# Klp31E (Kinesin-like protein at 31E, isoform A) in Drosophila melanogaster

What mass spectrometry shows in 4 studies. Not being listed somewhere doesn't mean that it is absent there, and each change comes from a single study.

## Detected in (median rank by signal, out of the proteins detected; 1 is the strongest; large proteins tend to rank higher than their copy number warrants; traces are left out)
- prepupa [rank 1600 of 6900 (1 study)]
- larva [rank 1700 of 5000 (1 study)]
- S2R+ cells [rank 2400 of 4200 (1 study)]
- testis [rank 2800 of 5700 (1 study)]

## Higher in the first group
- POLγ exonuclease-deficient mtDNA mutator vs tamas wild-type control, in fat body of third instar Drosophila melanogaster larvae: 3.5x (n=4)